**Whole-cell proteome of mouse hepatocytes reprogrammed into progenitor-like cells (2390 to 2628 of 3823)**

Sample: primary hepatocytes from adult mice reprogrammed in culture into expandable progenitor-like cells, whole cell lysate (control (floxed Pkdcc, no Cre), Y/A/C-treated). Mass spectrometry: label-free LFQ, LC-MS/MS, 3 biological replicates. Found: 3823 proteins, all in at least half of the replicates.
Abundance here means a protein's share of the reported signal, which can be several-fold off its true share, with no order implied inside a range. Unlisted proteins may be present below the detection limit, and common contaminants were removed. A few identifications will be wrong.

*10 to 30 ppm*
Gene,Accession,Protein name
Abcf3,Q8K268,ATP-binding cassette sub-family F member 3
Ablim1,Q8K4G5,Actin-binding LIM protein 1
Aco1,P28271,Cytoplasmic aconitate hydratase
Acox2,Q9QXD1,Peroxisomal acyl-coenzyme A oxidase 2
Actr10,Q9QZB7,Actin-related protein 10
Actr1a,P61164,Alpha-centractin
Adnp,Q9Z103,Activity-dependent neuroprotector homeobox protein
Adpgk,Q8VDL4,ADP-dependent glucokinase
Agt,P11859,Angiotensinogen
Akr1b8,P45377,Aldose reductase-related protein 2
Akr1c18,Q8K023,Aldo-keto reductase family 1 member C18
Alg5,Q9DB25,Dolichyl-phosphate beta-glucosyltransferase
Arfgap1,Q9EPJ9,ADP-ribosylation factor GTPase-activating protein 1
Arfgap3,Q9D8S3,ADP-ribosylation factor GTPase-activating protein 3
Arhgap18,Q8K0Q5,Rho GTPase-activating protein 18
Arhgef12,Q8R4H2,Rho guanine nucleotide exchange factor 12
Arhgef19,Q8BWA8,Rho guanine nucleotide exchange factor 19
Arl2,Q9D0J4,ADP-ribosylation factor-like protein 2
Atg5,Q99J83,Autophagy protein 5
Atl2,Q6PA06,Atlastin-2
Babam1,Q3UI43,BRISC and BRCA1-A complex member 1
Bccip,Q9CWI3,BRCA2 and CDKN1A-interacting protein
Brcc3,P46737,Lys-63-specific deubiquitinase BRCC36
Brox,Q8K2Q7,BRO1 domain-containing protein BROX
Btf3,Q64152,Transcription factor BTF3
Chchd4,Q8VEA4,Mitochondrial intermembrane space import and assembly protein 40
Chid1,Q922Q9,Chitinase domain-containing protein 1
Chmp1b1/Chmp1b2,Q99LU0,Charged multivesicular body protein 1B1
Chp1,P61022,Calcineurin B homologous protein 1
Clip1,Q922J3,CAP-Gly domain-containing linker protein 1
Cog1,Q9Z160,Conserved oligomeric Golgi complex subunit 1
Cog7,Q3UM29,Conserved oligomeric Golgi complex subunit 7
Commd2,Q8BXC6,COMM domain-containing protein 2
Commd8,Q9CZG3,COMM domain-containing protein 8
Cops8,Q8VBV7,COP9 signalosome complex subunit 8
Cox7a2l,Q61387,"Cytochrome c oxidase subunit 7A2-like, mitochondrial"
Cpsf2,O35218,Cleavage and polyadenylation specificity factor subunit 2
Creld1,Q91XD7,Protein disulfide isomerase Creld1
Cryl1,Q99KP3,Lambda-crystallin homolog
Csk,P41241,Tyrosine-protein kinase CSK
Csnk1a1,Q8BK63,Casein kinase I isoform alpha
Cst3,P21460,Cystatin-C
Dctn4,Q8CBY8,Dynactin subunit 4
Denr,Q9CQJ6,Density-regulated protein
Dis3,Q9CSH3,Exosome complex exonuclease RRP44
Dlgap4,B1AZP2,Disks large-associated protein 4
Dnajc7,Q9QYI3,DnaJ homolog subfamily C member 7
Dock1,Q8BUR4,Dedicator of cytokinesis protein 1
Dock7,Q8R1A4,Dedicator of cytokinesis protein 7
Dtd2,Q8BHA3,D-aminoacyl-tRNA deacylase 2
Eef1a2,P62631,Elongation factor 1-alpha 2
Emc7,Q9EP72,Endoplasmic reticulum membrane protein complex subunit 7
Exoc3,Q6KAR6,Exocyst complex component 3
Exoc5,Q3TPX4,Exocyst complex component 5
Fam114a2,Q8VE88,Protein FAM114A2
Fam98a,Q3TJZ6,Protein FAM98A
Fgd3,O88842,"FYVE, RhoGEF and PH domain-containing protein 3"
Fhit,O89106,Bis(5'-adenosyl)-triphosphatase
Fmr1,P35922,Fragile X messenger ribonucleoprotein 1
Frmd8,Q3UFK8,FERM domain-containing protein 8
Fxn,O35943,"Frataxin, mitochondrial"
Galm,Q8K157,Galactose mutarotase
Gda,Q9R111,Guanine deaminase
Gdpd1,Q9CRY7,Lysophospholipase D GDPD1
Git1,Q68FF6,ARF GTPase-activating protein GIT1
Gmppa,Q922H4,Mannose-1-phosphate guanylyltransferase regulatory subunit alpha
Gnpda2,Q9CRC9,Glucosamine-6-phosphate deaminase 2
Golph3,Q9CRA5,Golgi phosphoprotein 3
Gpam,Q61586,"Glycerol-3-phosphate acyltransferase 1, mitochondrial"
Gtf2f2,Q8R0A0,General transcription factor IIF subunit 2
Gyg1,Q9R062,Glycogenin-1
Hk2,O08528,Hexokinase-2
Hsd17b2,P51658,Estradiol 17-beta-dehydrogenase 2
Idua,P48441,Alpha-L-iduronidase
Ikbkb,O88351,Inhibitor of nuclear factor kappa-B kinase subunit beta
Ikbkg,O88522,NF-kappa-B essential modulator
Itm2b,O89051,Integral membrane protein 2B
Jag1,Q9QXX0,Protein jagged-1
Kif3a,P28741,Kinesin-like protein KIF3A
Kpna6,O35345,Importin subunit alpha-7
Kyat1,Q8BTY1,Kynurenine--oxoglutarate transaminase 1
Lamc1,P02468,Laminin subunit gamma-1
Larp1,Q6ZQ58,La-related protein 1
Llgl2,Q3TJ91,LLGL scribble cell polarity complex component 2
Lpcat3,Q91V01,Lysophospholipid acyltransferase 5
Lsm14a,Q8K2F8,Protein LSM14 homolog A
Maip1,Q8BHE8,"m-AAA protease-interacting protein 1, mitochondrial"
Marchf5,Q3KNM2,E3 ubiquitin-protein ligase MARCHF5
Mavs,Q8VCF0,Mitochondrial antiviral-signaling protein
Mcam,Q8R2Y2,Cell surface glycoprotein MUC18
Mcm2,P97310,DNA replication licensing factor MCM2
Mcm6,P97311,DNA replication licensing factor MCM6
Mfap1,Q9CQU1,Microfibrillar-associated protein 1
Mgll,O35678,Monoglyceride lipase
Mgmt,P26187,Methylated-DNA--protein-cysteine methyltransferase
Mia3,Q8BI84,Transport and Golgi organization protein 1 homolog
Mindy1,Q76LS9,Ubiquitin carboxyl-terminal hydrolase MINDY-1
Mmp12,P34960,Macrophage metalloelastase
Mocs3,A2BDX3,Adenylyltransferase and sulfurtransferase MOCS3
Mpdu1,Q9R0Q9,Mannose-P-dolichol utilization defect 1 protein
Mrpl1,Q99N96,Large ribosomal subunit protein uL1m
Mrpl18,Q9CQL5,Large ribosomal subunit protein uL18m
Mrpl22,Q8BU88,Large ribosomal subunit protein uL22m
Mrpl3,Q99N95,Large ribosomal subunit protein uL3m
Mrpl4,Q9DCU6,Large ribosomal subunit protein uL4m
Mrpl40,Q9Z2Q5,Large ribosomal subunit protein mL40
Mrpl47,Q8K2Y7,Large ribosomal subunit protein uL29m
Mrpl48,Q8JZS9,Large ribosomal subunit protein mL48
Mrpl49,Q9CQ40,Large ribosomal subunit protein mL49
Mrpl58,Q8R035,Large ribosomal subunit protein mL62
Mrps15,Q9DC71,Small ribosomal subunit protein uS15m
Mrps17,Q9CQE3,Small ribosomal subunit protein uS17m
Mrps18b,Q99N84,Small ribosomal subunit protein mS40
Mrps24,Q9CQV5,Small ribosomal subunit protein uS3m
Mrps28,Q9CY16,Small ribosomal subunit protein bS1m
Mrto4,Q9D0I8,mRNA turnover protein 4 homolog
Mtch1,Q791T5,Mitochondrial carrier homolog 1
Mtco1,P00397,Cytochrome c oxidase subunit 1
Mtfr1l,Q9CWE0,Mitochondrial fission regulator 1-like
Mtif2,Q91YJ5,"Translation initiation factor IF-2, mitochondrial"
Mtnd1,P03888,NADH-ubiquinone oxidoreductase chain 1
Myadm,O35682,Myeloid-associated differentiation marker
Myo9b,Q9QY06,Unconventional myosin-IXb
Naa25,Q8BWZ3,"N-alpha-acetyltransferase 25, NatB auxiliary subunit"
Ncoa5,Q91W39,Nuclear receptor coactivator 5
Ndufa2,Q9CQ75,NADH dehydrogenase [ubiquinone] 1 alpha subcomplex subunit 2
Ndufa6,Q9CQZ5,NADH dehydrogenase [ubiquinone] 1 alpha subcomplex subunit 6
Ndufaf3,Q9JKL4,NADH dehydrogenase [ubiquinone] 1 alpha subcomplex assembly factor 3
Nek7,Q9ES74,Serine/threonine-protein kinase Nek7
Nip7,Q9CXK8,60S ribosome subunit biogenesis protein NIP7 homolog
Nmnat3,Q99JR6,Nicotinamide/nicotinic acid mononucleotide adenylyltransferase 3
Nop10,Q9CQS2,H/ACA ribonucleoprotein complex subunit 3
Nop16,Q9CPT5,Nucleolar protein 16
Nub1,P54729,NEDD8 ultimate buster 1
Nucks1,Q80XU3,Nuclear ubiquitous casein and cyclin-dependent kinase substrate 1
Nudcd1,Q6PIP5,NudC domain-containing protein 1
Nufip2,Q5F2E7,FMR1-interacting protein NUFIP2
Nup210,Q9QY81,Nuclear pore membrane glycoprotein 210
Ogfr,Q99PG2,Opioid growth factor receptor
Opa3,Q505D7,Optic atrophy 3 protein homolog
Os9,Q8K2C7,Protein OS-9
Osgep,Q8BWU5,tRNA N6-adenosine threonylcarbamoyltransferase
Pard3,Q99NH2,Partitioning defective 3 homolog
Parp4,E9PYK3,Protein mono-ADP-ribosyltransferase PARP4
Pdcl3,Q8BVF2,Phosducin-like protein 3
Pef1,Q8BFY6,Peflin
Pgghg,Q8BP56,Protein-glucosylgalactosylhydroxylysine glucosidase
Pgp,Q8CHP8,Glycerol-3-phosphate phosphatase
Pip4p2,Q9CZX7,"Type 2 phosphatidylinositol 4,5-bisphosphate 4-phosphatase"
Plcd1,Q8R3B1,"1-phosphatidylinositol 4,5-bisphosphate phosphodiesterase delta-1"
Plrg1,Q922V4,Pleiotropic regulator 1
Plscr3,Q9JIZ9,Phospholipid scramblase 3
Ppm1f,Q8CGA0,Protein phosphatase 1F
Ppp1r11,Q8K1L5,E3 ubiquitin-protein ligase PPP1R11
Ppp1r14b,Q62084,Protein phosphatase 1 regulatory subunit 14B
Ppp1r8,Q8R3G1,Nuclear inhibitor of protein phosphatase 1
Ppp4r1,Q8K2V1,Serine/threonine-protein phosphatase 4 regulatory subunit 1
Prkab1,Q9R078,5'-AMP-activated protein kinase subunit beta-1
Prorsd1,Q9D820,Prolyl-tRNA synthetase associated domain-containing protein 1
Prp4k,Q61136,Serine/threonine-protein kinase PRP4 homolog
Prpsap2,Q8R574,Phosphoribosyl pyrophosphate synthase-associated protein 2
Prrc1,Q3UPH1,Protein PRRC1
Prrc2b,Q7TPM1,Protein PRRC2B
Psmd10,Q9Z2X2,26S proteasome non-ATPase regulatory subunit 10
Psmf1,Q8BHL8,Proteasome inhibitor PI31 subunit
Psmg1,Q9JK23,Proteasome assembly chaperone 1
Ptpn1,P35821,Tyrosine-protein phosphatase non-receptor type 1
Qki,Q9QYS9,KH domain-containing RNA-binding protein QKI
Rabep1,O35551,Rab GTPase-binding effector protein 1
Rabep2,Q91WG2,Rab GTPase-binding effector protein 2
Rabgap1,A2AWA9,Rab GTPase-activating protein 1
Rasa1,E9PYG6,Ras GTPase-activating protein 1
Rbfox1/Rbfox2,Q9JJ43,RNA binding protein fox-1 homolog 1
Rbm10,Q99KG3,RNA-binding protein 10
Rbm12,Q8R4X3,RNA-binding protein 12
Rdh13,Q8CEE7,Retinol dehydrogenase 13
Rhog,P84096,Rho-related GTP-binding protein RhoG
Rigi,Q6Q899,Antiviral innate immune response receptor RIG-I
Rmdn3,Q3UJU9,Regulator of microtubule dynamics protein 3
Rnaset2,Q9CQ01,Ribonuclease T2
Rpap3,Q9D706,RNA polymerase II-associated protein 3
Scrib,Q80U72,Protein scribble homolog
Sdf2l1,Q9ESP1,Stromal cell-derived factor 2-like protein 1
Selenof,Q9ERR7,Selenoprotein F
Septin5,Q9Z2Q6,Septin-5
Sf3b6,P59708,Splicing factor 3B subunit 6
Slc12a4,Q9JIS8,Solute carrier family 12 member 4
Smarca4,Q3TKT4,SWI/SNF-related matrix-associated actin-dependent regulator of chromatin subfamily A member 4
Snapin,Q9Z266,SNARE-associated protein Snapin
Snf8,Q9CZ28,Vacuolar-sorting protein SNF8
Snx27,Q3UHD6,Sorting nexin-27
Snx30,Q8CE50,Sorting nexin-30
Spns1,Q8R0G7,Protein spinster homolog 1
Sppl2a,Q9JJF9,Signal peptide peptidase-like 2A
Sptlc1,O35704,Serine palmitoyltransferase 1
Srpra,Q9DBG7,Signal recognition particle receptor subunit alpha
Stim1,P70302,Stromal interaction molecule 1
Stk38l,Q7TSE6,Serine/threonine-protein kinase 38-like
Sypl1,O09117,Synaptophysin-like protein 1
Tatdn1,Q6P8M1,Deoxyribonuclease TATDN1
Tbc1d15,Q9CXF4,TBC1 domain family member 15
Tbc1d9b,Q5SVR0,TBC1 domain family member 9B
Tbcel,Q8C5W3,Tubulin-specific chaperone cofactor E-like protein
Tgtp1,Q62293,T-cell-specific guanine nucleotide triphosphate-binding protein 1
Thumpd3,P97770,tRNA (guanine(6)-N(2))-methyltransferase THUMP3
Tigar,Q8BZA9,"Fructose-2,6-bisphosphatase TIGAR"
Timm23,Q9WTQ8,Mitochondrial import inner membrane translocase subunit Tim23
Timmdc1,Q8BUY5,"Complex I assembly factor TIMMDC1, mitochondrial"
Tmsb10,Q6ZWY8,Thymosin beta-10
Trim3,Q9R1R2,Tripartite motif-containing protein 3
Trim47,Q8C0E3,E3 ubiquitin-protein ligase TRIM47
Tsr1,Q5SWD9,Pre-rRNA-processing protein TSR1 homolog
Uba5,Q8VE47,Ubiquitin-like modifier-activating enzyme 5
Ube4b,Q9ES00,Ubiquitin conjugation factor E4 B
Ubl4a,P21126,Ubiquitin-like protein 4A
Ubqln4,Q99NB8,Ubiquilin-4
Ufl1,Q8CCJ3,E3 UFM1-protein ligase 1
Ufm1,P61961,Ubiquitin-fold modifier 1
Ufsp2,Q99K23,Ufm1-specific protease 2
Ugt1a6b,K9J7B2,UDP-glucuronosyltransferase
Usp15,Q8R5H1,Ubiquitin carboxyl-terminal hydrolase 15
Usp39,Q3TIX9,Ubiquitin carboxyl-terminal hydrolase 39
Vars2,Q3U2A8,"Valine--tRNA ligase, mitochondrial"
Vps33a,Q9D2N9,Vacuolar protein sorting-associated protein 33A
Vps51,Q3UVL4,Vacuolar protein sorting-associated protein 51 homolog
Wasf2,Q8BH43,Actin-binding protein WASF2
Wbp11,Q923D5,WW domain-binding protein 11
Wdr11,Q8K1X1,WD repeat-containing protein 11
Wdr33,Q8K4P0,pre-mRNA 3' end processing protein WDR33
Wdr43,Q6ZQL4,WD repeat-containing protein 43
Wdr82,Q8BFQ4,WD repeat-containing protein 82
Wnk1,P83741,Serine/threonine-protein kinase WNK1
Wwox,Q91WL8,WW domain-containing oxidoreductase
Xpo5,Q924C1,Exportin-5
Yap1,P46938,Transcriptional coactivator YAP1
Yes1,Q04736,Tyrosine-protein kinase Yes
Ythdf2,Q91YT7,YTH domain-containing family protein 2
Zbtb8os,Q505B7,Protein archease
Znf326,O88291,DBIRD complex subunit ZNF326